# Oryza sativa AP-2 complex subunit alpha (OsJ_09142)

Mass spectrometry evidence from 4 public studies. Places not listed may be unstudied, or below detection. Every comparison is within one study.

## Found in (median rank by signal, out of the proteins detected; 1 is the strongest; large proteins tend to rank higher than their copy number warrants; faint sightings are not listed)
* leaf | #1700 of 7800 (3 studies, 1400 to 4000)
* seed | #2300 of 6000 (1 study)

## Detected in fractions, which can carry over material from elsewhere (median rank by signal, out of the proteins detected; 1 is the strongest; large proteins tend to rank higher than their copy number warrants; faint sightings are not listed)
* leaf sheath, plasma membrane | #62 of 1900 (1 study)
* etiolated seedling, plasma membrane | #150 of 1500 (1 study)
* leaf, plasma membrane | #200 of 2000 (1 study)

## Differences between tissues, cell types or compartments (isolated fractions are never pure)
* seed vs leaf — Oryza sativa — 1.9x lower (n=3)